**Proteins co-purifying with Strep-tagged LpxC from Escherichia coli grown at 40 °C**

LpxC is the enzyme that commits UDP-acyl-GlcNAc to lipid A synthesis. Its abundance is set by the FtsH protease, which degrades it readily in slow-growing cells but spares it in fast-growing ones. Strep-tagged LpxC was overproduced and affinity-purified from an arginine- and lysine-auxotrophic BL21 strain grown at 40 °C, the fastest of three growth temperatures. The co-purifying proteins were compared with a Strep-tag-only purification.

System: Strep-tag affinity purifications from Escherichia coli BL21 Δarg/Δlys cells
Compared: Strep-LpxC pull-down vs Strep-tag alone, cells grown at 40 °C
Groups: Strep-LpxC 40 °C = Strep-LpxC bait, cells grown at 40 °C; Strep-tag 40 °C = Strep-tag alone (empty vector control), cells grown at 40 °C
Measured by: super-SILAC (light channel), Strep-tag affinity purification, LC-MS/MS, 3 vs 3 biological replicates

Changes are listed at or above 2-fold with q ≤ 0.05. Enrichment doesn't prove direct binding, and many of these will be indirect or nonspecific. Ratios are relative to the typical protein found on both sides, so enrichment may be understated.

Of 745 proteins compared, 288 were enriched.

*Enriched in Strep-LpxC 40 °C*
EG13492 – mipA MltA-interacting protein; 1300-fold, 3/3 agree
EG10265 – lpxC Lipid A synthesis, UDP-3-O-(R-3-hydroxymyristoyl)-N-acetylglucosamine deacetylase; 160-fold, 3/3 agree
EG10649 – ndh Respiratory NADH dehydrogenase II; 160-fold, 3/3 agree
EG11083 – rapA RNA polymerase-associated, ATP-dependent RNA translocase; 120-fold, 3/3 agree
EG10463 – degP Periplasmic, membrane-associated serine endoprotease; 120-fold, 3/3 agree
EG10433 – hemX Uroporphyrinogen III methyltransferase; 100-fold, 3/3 agree
EG11963 – lldD L-lactate dehydrogenase, FMN dependent; 94-fold, 3/3 agree
EG11345 – hflD Downregulates lambda lysogenization; 88-fold, 3/3 agree
EG10201 – dacA D-alanine D-alanine carboxypeptidase PBP5, cell morphology; 84-fold, 3/3 agree
EG12676 – bamA Outer membrane protein required for OM biogenesis; 80-fold, 3/3 agree
EG12135 – ompX Outer membrane protein X; 77-fold, 3/3 agree
EG10823 – recA General recombination and DNA repair; 59-fold, 3/3 agree
EG11703 – acrA AcrAB-TolC multidrug efflux pump; 58-fold, 3/3 agree
EG13693 – ybjX Function unknown, homologous to somA (S.t.) and virK (S.f.); 57-fold, 3/3 agree
EG10740 – plsB Glycerol-3-phosphate acyltransferase; 50-fold, 3/3 agree
EG10012 – cydC Glutathione, cysteine export permease/ATP-binding protein; 50-fold, 3/3 agree
EG10801 – putA Proline dehydrogenase and repressor for the putAP divergon; 45-fold, 3/3 agree
EG12088 – nuoH NADH:ubiquinone oxidoreductase subunit H, complex I; 39-fold, 3/3 agree
EG10684 – pal Lipoprotein associated with peptidoglycan; 34-fold, 3/3 agree
EG10300 – ffh Signal Recognition Particle (SRP) protein, with 4.5S RNA; 32-fold, 3/3 agree
EG11897 – rpoE RNA polymerase subunit, extracytoplasmic stress sigma E; 30-fold, 3/3 agree
EG10449 – hisG ATP-phosphoribosyltransferase; 30-fold, 3/3 agree
EG10235 – dnaA DNA synthesis initiator and global transcription regulator; 30-fold, 3/3 agree
EG10529 – lepA Back-translocating Elongation Factor EF4, GTPase; 30-fold, 3/3 agree
EG11621 – metN ABC transporter ATPase, L,D-methionine uptake; 29-fold, 3/3 agree
EG11801 – hybC Hydrogenase 2; 27-fold, 3/3 agree
EG10347 – ftsZ Septal ring GTPase required for cell division and growth; 27-fold, 3/3 agree
EG11318 – fabG beta-Ketoacyl-ACP reductase; 26-fold, 3/3 agree
EG12048 – yejK Spermidine nucleoid-associated protein, function unknown; 25-fold, 3/3 agree
EG10424 – gyrB DNA gyrase, subunit B; 25-fold, 3/3 agree
EG11531 – cfa Cyclopropane fatty acid synthase; 24-fold, 3/3 agree
EG12614 – yhcB Complexed with cytochrome bd oxidase, function unknown; 24-fold, 3/3 agree
EG11914 – eptC LPS heptose I phosphoethanolamine transferase; 22-fold, 3/3 agree
EG11569 – lptD LPS assembly OM complex LptDE, beta-barrel component; 22-fold, 3/3 agree
EG12612 – degQ Periplasmic serine endoprotease; 21-fold, 3/3 agree
EG11623 – sdaB L-Serine deaminase II; 21-fold, 3/3 agree
EG11539 – pyrH Uridylate kinase; 21-fold, 3/3 agree
EG11603 – ygiF Function unknown; 20-fold, 3/3 agree
EG12182 – yajG Probable lipoprotein, function unknown; 20-fold, 3/3 agree
EG12799 – mlaD Putative phospholipid-binding protein, signal-anchored; 17-fold, 3/3 agree
EG12095 – secG SecYEG inner membrane translocon secA-interacting subunit; 17-fold, 3/3 agree
EG11407 – dadA D-amino acid dehydrogenase; 17-fold, 3/3 agree
EG10687 – parE Topoisomerase IV, subunit B, ATP-dependent, type II; 17-fold, 3/3 agree
EG10931 – sdhA Succinate dehydrogenase (SQR) flavoprotein subunit; 17-fold, 3/3 agree
EG10156 – clpA ATPase subunit of ClpAP ATP-dependent protease; 16-fold, 3/3 agree
EG10402 – gltA Citrate synthase; 15-fold, 3/3 agree
EG12218 – dcrB Probable lipoprotein required for phage C1 adsorption; 15-fold, 3/3 agree
EG10749 – potA Spermidine/putrescine ABC transporter ATP-binding protein; 15-fold, 3/3 agree
EG13452 – trmJ tRNA mC32,mU32 2-O-methyltransferase, SAM-dependent; 15-fold, 3/3 agree
EG10590 – metL Aspartokinase II-homoserine dehydrogenase II; 15-fold, 3/3 agree
EG11092 – crl Sigma factor-binding protein, stimulates RNAP holoenzyme formation; 14-fold, 3/3 agree
EG12273 – yiaF Probable lipoprotein, function unknown; 14-fold, 3/3 agree
EG10859; 14-fold, 3/3 agree
EG14091 – arnA UDP-glucuronate dehydrogenase and UDP-ara4N formyltransferase; 13-fold, 3/3 agree
EG10762 – prfB Peptide chain release factor 2, RF-2; 13-fold, 3/3 agree
EG10015 – rodZ Cytoskeletal protein required for MreB assembly; 13-fold, 3/3 agree
EG10184 – cysB Transcriptional activator for the Cys regulon; 12-fold, 3/3 agree
EG11786 – yfiF Predicted methyltransferase, function unknown; 12-fold, 3/3 agree
EG10105 – atpH ATP synthase subunit delta, membrane-bound, F1 sector; 12-fold, 3/3 agree
EG10240 – dnaJ DnaK co-chaperone HSP40; 12-fold, 3/3 agree
EG12373 – ygdH Function unknown, UPF0717 family; 12-fold, 3/3 agree
EG10844 – rhlB ATP-dependent RNA helicase; 12-fold, 3/3 agree
EG10231 – dld D-lactate dehydrogenase; 12-fold, 3/3 agree
EG11473 – ubiE Ubiquinone/menaquinone biosynthesis methyltransferase; 12-fold, 3/3 agree
EG10896 – rpoD RNA polymerase subunit, sigma 70, initiates transcription; 12-fold, 3/3 agree
EG11504 – metQ Periplasmic methionine binding lipoprotein; 11-fold, 3/3 agree
EG10103 – atpF ATP synthase subunit b, membrane-bound, F0 sector; 11-fold, 3/3 agree
EG10409 – glyQ Glycine--tRNA ligase, alpha-subunit; 11-fold, 3/3 agree
EG10709 – pheS Phenylalanine--tRNA ligase, alpha-subunit; 11-fold, 3/3 agree
EG14018 – kdgR Regulator of kdgK, kdgT, eda; 11-fold, 3/3 agree
EG10375 – mnmG 5-methylaminomethyl-2-thiouridine modification at tRNA U34; 11-fold, 3/3 agree
EG11306 – lipA Lipoyl synthase, iron-sulfur protein; 11-fold, 3/3 agree
EG12343 – yjjK Predicted ABC transporter, ATP-binding protein; 10-fold, 3/3 agree
EG10881 – rplT 50S ribosomal subunit protein L20; 10-fold, 3/3 agree
EG12380 – gntT High-affinity gluconate transport; 10-fold, 3/3 agree
EG12903 – yheS Mutant increases recombinant antibody periplasmic production; 10-fold, 3/3 agree
EG10915 – rpsP 30S ribosomal subunit protein S16; 9.9-fold, 3/3 agree
EG13273 – thiI tRNA s(4)U8 sulfurtransferase, activated by IscS; 9.8-fold, 3/3 agree
EG10179 – cyoB Cytochrome o oxidase subunit I, quinone-binding domain; 9.5-fold, 3/3 agree
EG10339 – ftsA Cell division and septation protein, specific role unknown; 9.3-fold, 3/3 agree
EG10936 – secA Preprotein translocase secAYEG receptor/ATPase subunit; 9.3-fold, 3/3 agree
EG10635 – nagE PTS system EIIABC(Nag) component; 9.3-fold, 3/3 agree
EG10608 – mreB Cell wall structural actin-like protein in MreBCD complex; 9.1-fold, 3/3 agree
EG11009 – tolC Outer membrane factor (OMF) of tripartite efflux pumps; 8.7-fold, 3/3 agree
EG11506 – ftsH ATP-dependent membrane protease, complexed with HflCK; 8.5-fold, 3/3 agree
EG10781 – pssA Phosphatidylserine synthase; 8.4-fold, 3/3 agree
EG10902 – rpsC 30S ribosomal subunit protein S3; 8.3-fold, 3/3 agree
EG10236 – dnaB Replicative DNA helicase; 8.1-fold, 3/3 agree
EG11043 – tyrS Tyrosine--tRNA ligase; 8-fold, 3/3 agree
EG10766 – secY SecYEG inner membrane translocon core subunit; 7.9-fold, 3/3 agree
EG10669 – ompA Outer membrane protein A; 7.8-fold, 3/3 agree
EG10605 – mrcB Murein polymerase, PBP1B; 7.8-fold, 3/3 agree
EG13560 – yagU Required for acid resistance, inner membrane protein, DUF1440 family; 7.7-fold, 3/3 agree
EG13406 – wzzB Regulator of lipopolysaccharide O-chain length; 7.7-fold, 3/3 agree
EG10901 – rpsB 30S ribosomal subunit protein S2; 7.6-fold, 3/3 agree
EG10203 – dacC D-alanine D-alanine carboxypeptidase PBP6; 7.5-fold, 3/3 agree
EG13391 – yeeX Function unknown, UPF0265 family; 7.5-fold, 3/3 agree
EG13011 – yqhA Function unknown, predicted inner membrane protein, UPF0114 family; 7.4-fold, 3/3 agree
EG13249 – ppiD Periplasmic folding chaperone, has an inactive PPIase domain; 7.3-fold, 3/3 agree
EG10909 – rpsJ 30S ribosomal subunit protein S10; 7.3-fold, 3/3 agree
EG11403 – ppx Exopolyphosphatase; 7.1-fold, 3/3 agree
EG11178 – rbfA Ribosome binding factor required for efficient processing of 16s rRNA; 7.1-fold, 3/3 agree
EG11361 – asmA Suppressor of OmpF assembly mutants; 6.8-fold, 3/3 agree
EG10586 – metG Methionine--tRNA ligase; 6.7-fold, 3/3 agree
EG12932 – yhgF Predicted transcription accessory factor, function unknown; 6.7-fold, 3/3 agree
EG11619 – mfd Transcription repair coupling factor; 6.6-fold, 3/3 agree
EG12899 – yheO Function unknown; 6.6-fold, 3/3 agree
EG10587 – metH Methionine synthase, cobalamin-dependent; 6.5-fold, 3/3 agree
EG11428 – sthA Soluble pyridine nucleotide transhydrogenase; 6.5-fold, 3/3 agree
EG10671 – ompF Outer membrane porin F; 6.2-fold, 3/3 agree
EG13699 – ycaO Ribosomal protein S12 methylthiotransferase accessory factor; 6.2-fold, 3/3 agree
EG10785 – pth Peptidyl-tRNA hydrolase; 5.9-fold, 3/3 agree
EG10173 – cydA Cytochrome d (bd-I) terminal oxidase subunit I; 5.9-fold, 3/3 agree
EG13612 – dxs DXP synthase; 5.8-fold, 3/3 agree
EG10748 – mrcA Murein polymerase, PBP1A; 5.7-fold, 3/3 agree
EG10744 – pntA Proton-translocating NAD(P) transhydrogenase, alpha subunit; 5.5-fold, 3/3 agree
EG10091 – asnA Asparagine synthase A; 5.5-fold, 3/3 agree
EG12271 – yiaD Multicopy suppressor of bamD, function unknown; 5.5-fold, 3/3 agree
EG11680 – lptB LPS export ABC transporter ATP-binding protein; 5.4-fold, 3/3 agree
EG13261 – ybbN DnaK co-chaperone, thioredoxin-like protein; 5.2-fold, 3/3 agree
EG10803 – pykA Pyruvate kinase II, minor; 5.2-fold, 3/3 agree
EG10104 – atpG ATP synthase subunit gamma, membrane-bound, F1 sector; 5.1-fold, 3/3 agree
EG10938 – secD SecDFyajC inner membrane secretion protein complex subunit; 5-fold, 3/3 agree
EG10768 – proB Glutamate 5-kinase, proline biosynthesis; 4.9-fold, 3/3 agree
EG10345 – ftsX Integral membrane protein invoved in cell division; 4.9-fold, 3/3 agree
EG11010 – tolQ Tolerance to group A colicins and ssDNA filamentous phage; 4.9-fold, 3/3 agree
EG13407 – ugd UDP-glucose 6-dehydrogenase; 4.9-fold, 3/3 agree
EG12503 – fklB FKBP-type peptidyl-prolyl cis-trans isomerase; 4.9-fold, 3/3 agree
EG10875 – rplN 50S ribosomal subunit protein L14; 4.9-fold, 3/3 agree
EG11746 – panC Pantothenate synthase, dimeric; 4.9-fold, 3/3 agree
EG12130 – hscA Hsc66, DnaK-like chaperone, specific for IscU; 4.8-fold, 3/3 agree
EG13409 – slyB Novel verified lipoprotein, function unknown; 4.8-fold, 3/3 agree
EG10159 – clpX ATPase subunit of ClpXP protease; 4.7-fold, 3/3 agree
EG10746 – polA DNA polymerase I; 4.7-fold, 3/3 agree
EG13656 – ybeZ Heat shock protein, PhoH paralog, function unknown; 4.4-fold, 3/3 agree
EG11615 – basR Response regulator for Lipid A modification genes; 4.3-fold, 3/3 agree
EG10791 – purC Phosphoribosyl-aminoimidazole-succinocarboxamide synthase; 4.3-fold, 3/3 agree
EG10883 – rplW 50S ribosomal subunit protein L23; 4.2-fold, 3/3 agree
EG10435 – hflC Membrane bound protease complex, with FtsH and HflK; 4.2-fold, 3/3 agree
EG10369 – gcd Glucose dehydrogenase (pyrroloquinoline-quinone) quinoprotein; 4.2-fold, 3/3 agree
EG13246 – copA Copper-, silver-translocating P-type ATPase efflux pump; 4.1-fold, 2/2 agree
EG13478 – rimO Ribosomal protein S12 methylthiotransferase; 4-fold, 3/3 agree
EG10544 – lpp Murein lipoprotein; 4-fold, 3/3 agree
EG10625 – mutS Methyl-directed mismatch repair protein; 4-fold, 3/3 agree
EG10966 – spoT ppGpp 3-pyrophosphohydrolase and ppGpp synthase II; 4-fold, 3/3 agree
EG10317 – fis Transcriptional activator for rRNA operons, bends DNA; 4-fold, 3/3 agree
EG10215 – deaD ATP-dependent RNA helicase, 50S ribosomal subunit biogenesis; 3.9-fold, 3/3 agree
EG10904 – rpsE 30S ribosomal subunit protein S5; 3.9-fold, 3/3 agree
EG10101 – atpD ATP synthase subunit beta, membrane-bound, F1 sector; 3.9-fold, 3/3 agree
EG10346 – ftsY Signal recognition particle (SRP) receptor, GTPase; 3.9-fold, 3/3 agree
EG10932 – sdhB Succinate dehydrogenase (SQR) iron-sulfur protein; 3.8-fold, 3/3 agree
EG12082 – nuoA NADH:ubiquinone oxidoreductase subunit A, complex I; 3.8-fold, 3/3 agree
EG11332 – upp Uracil phosphoribosyltransferase; 3.7-fold, 3/3 agree
EG10759 – ppsA Phosphoenolpyruvate synthase; 3.7-fold, 3/3 agree
EG10436 – hflK Membrane bound protease complex with FtsH and HflC; 3.7-fold, 3/3 agree
EG11390 – uspA Global regulatory gene for stress response; 3.6-fold, 3/3 agree
EG11612 – proP Proline/betaine permease, minor; 3.6-fold, 3/3 agree
EG10079 – aroG 3-deoxy-D-arabino-heptulosonate-7-phosphate (DAHP) synthase; 3.5-fold, 3/3 agree
EG10867 – rplD 50S ribosomal subunit protein L4; 3.5-fold, 3/3 agree
EG10873 – rplL 50S ribosomal subunit protein L7/L12; 3.5-fold, 3/3 agree
EG13657 – miaB tRNA-i(6)A37 methylthiotransferase; 3.5-fold, 3/3 agree
EG11456 – wecE Lipid III biosynthesis; 3.4-fold, 3/3 agree
EG10098 – atpA ATP synthase subunit alpha, membrane-bound, F1 sector; 3.4-fold, 3/3 agree
EG10871 – rplJ 50S ribosomal subunit protein L10; 3.4-fold, 3/3 agree
EG10880 – rplS 50S ribosomal subunit protein L19; 3.4-fold, 3/3 agree
EG10461 – htpG Protein refolding molecular co-chaperone Hsp90, Hsp70-dependent; 3.3-fold, 3/3 agree
EG10868 – rplE 50S ribosomal subunit protein L5; 3.3-fold, 3/3 agree
EG50002 – rpmA 50S ribosomal subunit protein L27; 3.3-fold, 3/3 agree
EG12084 – nuoC NADH:ubiquinone oxidoreductase, fused CD subunit, complex I; 3.2-fold, 3/3 agree
EG11553 – glmM Phosphoglucosamine mutase; 3.2-fold, 3/3 agree
EG10589 – metK S-adenosylmethionine synthase; 3.2-fold, 3/3 agree
EG10543 – lpd Lipoamide dehydrogenase, NADH-dependent; 3-fold, 3/3 agree
EG10686 – parC Topoisomerase IV, subunit A, ATP-dependent, type II; 3-fold, 3/3 agree
EG10423 – gyrA DNA gyrase, subunit A; 2.8-fold, 3/3 agree
EG10869 – rplF 50S ribosomal subunit protein L6; 2.8-fold, 3/3 agree
EG10410 – glyS Glycine--tRNA ligase, beta-subunit; 2.8-fold, 3/3 agree
EG13990 – ydjN Predicted symporter, function unknown; 2.7-fold, 3/3 agree
EG10672 – ompR Response regulator for osmoregulation; 2.7-fold, 3/3 agree
EG10505 – infB Protein chain initiation factor IF2; 2.7-fold, 3/3 agree
EG10980 – sucB 2-oxoglutarate dehydrogenase, E2 component; 2.7-fold, 3/3 agree
EG10031 – adhE Alcohol dehydrogenase, largely anaerobic; 2.7-fold, 3/3 agree
EG10552 – lysS Lysine--tRNA ligase, constitutive; 2.7-fold, 3/3 agree
EG10930 – sdaA L-Serine deaminase I; 2.6-fold, 3/3 agree
EG12295 – yibN Predicted rhodanese, function unknown; 2.6-fold, 3/3 agree
EG13082 – csdA Cysteine desulfurase, stimulated by CsdE; 2.5-fold, 3/3 agree
EG12930 – hslO Hsp33, oxidative stress-induced heat shock chaperone; 2.5-fold, 3/3 agree
EG10618 – mukB Chromosome condensin MukBEF, ATPase and DNA-binding subunit; 2.5-fold, 3/3 agree
EG10619 – murC UDP-N-acetylmuramate:L-alanine ligase; 2.5-fold, 3/3 agree
EG10178 – cyoA Cytochrome o oxidase subunit II, lipoprotein; 2.5-fold, 3/3 agree
EG10981 – sucC Succinyl CoA synthase beta-subunit; 2.5-fold, 3/3 agree
EG11059 – usg Aspartate-semialdehyde dehydrogenase paralog, function unknown; 2.5-fold, 3/3 agree
EG10597 – minD Inhibition of FtsZ ring polymerization; 2.5-fold, 3/3 agree
EG10790 – purA Adenylosuccinate synthase, purine synthesis; 2.5-fold, 3/3 agree
EG11079 – ribF Riboflavin kinase and FAD synthase, riboflavin biosynthesis; 2.4-fold, 3/3 agree
EG11837 – typA GTPase, regulatory, ribosome-associated; 2.4-fold, 3/3 agree
EG11039 – tyrA Tyrosine synthesis: chorismate mutase/prephenate dehydrogenase; 2.4-fold, 3/3 agree
EG11704 – acrB AcrAB-TolC multidrug efflux pump; 2.4-fold, 3/3 agree
EG10025 – aceF Pyruvate dehydrogenase, dihydrolipoamide acetyltransferase E2; 2.3-fold, 3/3 agree
EG11197 – yidC Membrane protein insertase; 2.3-fold, 3/3 agree
EG10845 – rho Transcription termination factor Rho; 2.2-fold, 3/3 agree
EG10743 – pnp Polynucleotide phosphorylase; 2.2-fold, 3/3 agree
EG13325 – ybiT Function unknown, ABC transporter family; 2.2-fold, 3/3 agree
EG10903 – rpsD 30S ribosomal subunit protein S4; 2.2-fold, 3/3 agree
EG20173 – pta Phosphate acetyltransferase, produces acetyl phosphate; 2.2-fold, 3/3 agree
EG10872 – rplK 50S ribosomal subunit protein L11; 2.2-fold, 3/3 agree
EG10701 – pflB Formate acetyltransferase 1; 2.1-fold, 3/3 agree
EG10774 – prs Phosphoribosylpyrophosphate synthase; 2.1-fold, 3/3 agree
EG10789 – ptsI Phosphoenolpyruvate-protein phosphotransferase; 2.1-fold, 3/3 agree
EG10906 – rpsG 30S ribosomal subunit protein S7, mutated stop codon; 2.1-fold, 3/3 agree
EG10603 – mprA emrAB repressor, also regulates microcin synthesis; 2-fold, 3/3 agree

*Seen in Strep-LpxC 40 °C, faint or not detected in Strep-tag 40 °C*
EG10394 – glpD sn-Glycerol-3-phosphate dehydrogenase (aerobic); 3/3 replicates
EG10398 – glpK Glycerol kinase; 3/3 replicates
EG11858 – fdoG Formate dehydrogenase-O, selenopeptide, aerobic; 3/3 replicates
EG11096 – yajC SecDFyajC membrane secretion complex subunit; 3/3 replicates
EG13397 – iscR Transcriptional repressor for isc operon; 3/3 replicates
EG10933 – sdhC Succinate dehydrogenase (SQR) cytochrome b556; 3/3 replicates
EG14101 – alaA Valine--pyruvate aminotransferase 2; 3/3 replicates
EG12127 – treB Trehalose permease PTS EIIBC component; 3/3 replicates
EG12434 – ygiM SH3 domain protein, function unknown; 3/3 replicates
EG10391 – glpA Anaerobic glycerol-3-phosphate dehydrogenase subunit A; 3/3 replicates
EG11011 – tolR Colicin import; 3/3 replicates
EG14208 – bamB Beta-propeller lipoprotein in OM biogenesis BamABCDE complex; 3/3 replicates
EG11035 – tsx Outer membrane channel for nucleosides; 3/3 replicates
EG13440 – lolD LolA-dependent release of lipoproteins from inner membrane; 3/3 replicates
EG11244 – yggE Oxidative stress defense, DUF541 family, mechanism unknown; 3/3 replicates
EG10615 – mtlA Mannitol-specific Enzyme IIABC of PTS transport system; 3/3 replicates
EG11005 – tnaA Tryptophanase, also has cysteine desulfhydrase activity; 3/3 replicates
EG11007 – tolA Tolerance to group A colicins, single-stranded filamentous DNA phage; 3/3 replicates
EG10569 – manZ Mannose permease, EIID component; 3/3 replicates
EG12165 – mukF Chromosome condensin MukBEF, kleisin-like subunit, binds calcium; 3/3 replicates
EG14222 – bamD TPR-repeat lipoprotein required for OM biogenesis; 3/3 replicates
EG11613 – eptA Lipid A phosphoethanolamine transferase, associated with polymyxin resistance; 3/3 replicates
EG10100 – atpC ATP synthase subunit epsilon, membrane-bound, F1 sector; 3/3 replicates
EG11183 – damX Cell division protein, binds septal ring; 3/3 replicates
EG14169 – zipA FtsZ stabilizer; 3/3 replicates
EG10279 – fadB Multifunctional fatty acid oxidation complex subunit alpha; 3/3 replicates
EG11701 – udk Uridine/cytidine kinase; 3/3 replicates
EG10017 – ispB Octaprenyl diphosphate synthase, isoprenoid biosynthesis; 3/3 replicates
EG10854 – rlpA Septal ring protein, suppressor of prc, minor lipoprotein; 3/3 replicates
EG11042 – tyrR TyrR regulon repressor or activator; 3/3 replicates
EG10975 – srmB ATP-dependent RNA helicase, 50S ribosomal subunit biogenesis; 3/3 replicates
EG12215 – zntA Zn(II), Cd(II), and Pb(II) translocating P-type ATPase; 3/3 replicates
EG12966 – pqiB Induced by paraquat, regulated by SoxRS; 3/3 replicates
EG11530 – fadD Acyl-CoA synthase; 3/3 replicates
EG13755 – ydcL Novel verified lipoprotein, function unknown; 3/3 replicates
EG12691 – yciM TPR-repeats-containing protein, function unknown; 3/3 replicates
EG11602 – glnE Protein adenylyltransferase, modifies glutamine synthase; 3/3 replicates
EG13439 – lolC LolA-dependent release of lipoproteins from inner membrane; 3/3 replicates
EG10553 – lysU Lysine--tRNA ligase, heat inducible; 3/3 replicates
EG10401 – glpT sn-Glycerol-3-phosphate permease; 3/3 replicates
EG13685 – ybjP Novel verified lipoprotein, function unknown; 3/3 replicates
EG11652 – degS Serine protease, degrades periplasmic RseA, activating RpoE; 3/3 replicates
EG10284 – fdhE Redox enzyme maturation protein (REMP) for FdnG/FdoG; 3/3 replicates
EG12870 – ycjF Inner membrane heat shock protein, UPF0283 family; 3/3 replicates
EG12806 – lptC LPS export, IM-tethered periplasmic LPS-binding protein; 3/3 replicates
EG10611 – mrp Function unknown; 3/3 replicates
EG11411 – glnD Bifunctional uridylyltransferase/uridylyl-removing enzyme; 3/3 replicates
EG10533 – lexA Global regulator (repressor) for SOS regulon; 3/3 replicates
EG11293 – lolB OM lipoprotein required for localization of lipoproteins; 3/3 replicates
EG10438 – hfq Global regulator of sRNA function; 3/3 replicates
EG11291 – loiP Phe-Phe periplasmic metalloprotease, OM lipoprotein; 3/3 replicates
EG13688 – ybjS Function unknown; 3/3 replicates
EG12801 – mlaF Probable ABC phospholipid transporter ATP-binding protein; 3/3 replicates
EG12142 – sdaC Serine:H+ symport permease, threonine-insensitive; 3/3 replicates
EG10271 – exbB Uptake of enterochelin; 3/3 replicates
EG10855 – lptE LPS assembly OM complex LptDE, LPS-binding lipoprotein component; 3/3 replicates
EG13986 – yniA Function unknown; 3/3 replicates
EG12752 – yhaM Function unknown; 3/3 replicates
EG13394 – yfhM Large probable lipoprotein, function unknown; 3/3 replicates
EG12133 – ucpA Furfural resistance, predicted oxidoreductase, COG1028 family; 3/3 replicates
EG10546 – lpxB Lipid A disaccharide synthase; 3/3 replicates
EG13719 – ymbA Probable lipoprotein, function unknown; 3/3 replicates
EG13006 – hybO Hydrogenase 2; 3/3 replicates
EG10622 – murF D-alanyl:D-alanine adding enzyme; 3/3 replicates
EG14166 – yfeY RpoE-regulated lipoprotein, function unknown; 3/3 replicates
EG14129 – yfcZ Function unknown, UPF0381 family; 3/3 replicates
EG14238 – ylaC Inner membrane protein, DUF1449 family, function unknown; 3/3 replicates
EG12860 – yebK Function unknown; 3/3 replicates
EG10795 – purH Phosphoribosylaminoimidazolecarboxamide formyltransferase; 3/3 replicates
EG12259 – bcsB Cellulose synthase, regulatory subunit; 3/3 replicates
EG11614 – basS Histidine protein kinase sensor for Lipid A modification genes; 3/3 replicates
EG11759 – yciK Predicted oxidoreductase, COG1028 family; 3/3 replicates
EG11718 – dgoR Transcriptional repressor for the dgoRKAT operon; 3/3 replicates
EG10341 – ftsI Transpetidase, PBP3; 3/3 replicates
EG11377 – plsC 1-Acyl-n-glycerol-3-phosphate acyltransferase; 3/3 replicates
EG13718 – ycbZ Function unknown, S16 peptidase family; 3/3 replicates
EG12778 – lpoA OM lipoprotein stimulator of MrcA transpeptidase; 3/3 replicates
EG14069 – thiM Hydroxyethylthiazole kinase; 3/3 replicates

Besides LpxC itself, the enriched proteins include the fatty acid elongation enzyme FabG and the glycerol-3-phosphate acyltransferase PlsB, linking the LPS pathway to fatty acid and phospholipid synthesis. Envelope-stress components (the sigma factor RpoE and the protease DegP) and outer-membrane proteins (BamA, OmpX, MipA) are also prominent. Extreme fold changes such as that of MipA mostly reflect near-absent signal in the empty-tag control, and co-purification does not prove direct binding.